# Signal regulatory protein alpha (SIRPA), Sus scrofa

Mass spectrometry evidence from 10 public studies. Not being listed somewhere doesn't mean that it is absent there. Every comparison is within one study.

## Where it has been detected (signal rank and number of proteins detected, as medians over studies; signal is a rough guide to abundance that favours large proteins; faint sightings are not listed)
- caudate nucleus — no. 350 of 5100 (1 study)
- cerebral cortex — no. 380 of 4600 (1 study)
- cerebrospinal fluid — no. 290 of 740 (1 study)
- airway leukocytes — no. 910 of 2400 (1 study)
- heart left ventricle — no. 1100 of 3500 (1 study)
- lung — no. 2400 of 6100 (1 study)
- endometrium — no. 2800 of 5100 (1 study)
- lung — no. 2800 of 4600 (1 study)
- pituitary gland — no. 3300 of 6400 (1 study)
- pancreas — no. 4100 of 6900 (1 study)
- pancreatic ductal organoids — no. 4500 of 8300 (1 study)

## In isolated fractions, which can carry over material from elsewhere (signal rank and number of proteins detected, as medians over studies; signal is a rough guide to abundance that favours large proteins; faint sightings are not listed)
- kidney, cytosol — no. 470 of 1600 (1 study)